## Drosophila melanogaster Retinoblastoma family protein (Rbf)

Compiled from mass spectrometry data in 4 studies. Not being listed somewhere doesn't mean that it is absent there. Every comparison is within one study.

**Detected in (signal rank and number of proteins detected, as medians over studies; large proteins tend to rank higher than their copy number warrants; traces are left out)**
• preblastoderm embryo extract; rank 1500 of 2500 (1 study)
• S2R+ cells; rank 2100 of 4200 (1 study)
• larva; rank 2800 of 5000 (1 study)
• prepupa; rank 3800 of 6900 (1 study)

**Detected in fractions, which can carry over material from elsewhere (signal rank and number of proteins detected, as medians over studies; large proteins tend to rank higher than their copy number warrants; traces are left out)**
• S2 cells, lipid droplets; rank 920 of 4100 (1 study)